**Gallus gallus SIL1 (Fes1 domain-containing protein)**

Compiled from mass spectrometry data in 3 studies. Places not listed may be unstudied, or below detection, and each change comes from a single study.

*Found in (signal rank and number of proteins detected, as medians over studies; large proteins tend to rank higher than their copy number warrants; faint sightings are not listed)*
• DT40 cells: #2900 of 6100 (1 study)

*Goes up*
• chondrogenic micromass cultures from chicken embryonic limb bud chondroprogenitor cells | day 15 vs day 1 of chondrogenic culture | 5.5-fold (n=3)
• chondrogenic micromass cultures from chicken embryonic limb bud chondroprogenitor cells | day 6 vs day 1 of chondrogenic culture | 3.6-fold (n=3)

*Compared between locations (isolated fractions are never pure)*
• Gallus gallus embryo cells | migrasomes (collagen) vs cell body | 1.9-fold higher (n=3)
• Gallus gallus embryo cells | migrasomes (trypsin) vs cell body | 2-fold higher (n=2)